Arabidopsis thaliana At1g08880, Probable histone H2AXa

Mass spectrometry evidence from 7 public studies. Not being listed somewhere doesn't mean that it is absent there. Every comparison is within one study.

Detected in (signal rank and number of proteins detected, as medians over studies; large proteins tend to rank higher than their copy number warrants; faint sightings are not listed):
seedling (Arabidopsis thaliana with Actinacidiphila bryophytorum) | no. 390 of 2400 (1 study)
seedling (Arabidopsis thaliana with Actinacidiphila cocklensis) | no. 420 of 2400 (1 study)
whole plant | no. 3100 of 8500 (2 studies, 1900 to 4400)

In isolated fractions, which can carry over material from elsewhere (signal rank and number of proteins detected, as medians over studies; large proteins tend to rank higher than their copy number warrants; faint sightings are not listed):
shoot, thylakoids | no. 570 of 2600 (1 study)
cultured cells, clathrin-coated vesicles | no. 970 of 3400 (1 study)

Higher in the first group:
pNHP2 line vs wild type [leaves of 28-day-old Arabidopsis thaliana plants]: 1.5-fold (n=3)

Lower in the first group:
nitrogen starvation vs control with nitrogen [Arabidopsis thaliana Col-0 plants]: 5.8-fold (n=4)

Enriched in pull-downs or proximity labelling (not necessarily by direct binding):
histone H2B-TurboID pull-down vs nuclear TurboID-YFP control [biotin-labelled streptavidin pull-downs from transgenic Arabidopsis thaliana seedlings expressing nuclear TurboID-YFP]: 15-fold (n=3)